Title: LRRC59 (Leucine rich repeat containing 59), Equus caballus

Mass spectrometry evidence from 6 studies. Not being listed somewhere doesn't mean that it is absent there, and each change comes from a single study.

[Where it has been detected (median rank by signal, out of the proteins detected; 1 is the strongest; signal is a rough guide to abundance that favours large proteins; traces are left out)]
- myofibroblasts  no. 420 of 3200 (1 study)
- yolk sac fluid  no. 250 of 660 (1 study)
- articular cartilage  no. 560 of 3000 (1 study)
- endometrium  no. 470 of 2000 (1 study)
- common digital extensor tendon  no. 680 of 3800 (1 study)
- superficial digital flexor tendon  no. 740 of 4600 (1 study)
- deep digital flexor tendon  no. 820 of 3900 (1 study)
- left ventricle  no. 2100 of 4500 (1 study)
- right ventricle  no. 2200 of 4600 (1 study)
- left atrium  no. 2300 of 4500 (1 study)
- right atrium  no. 2400 of 4800 (1 study)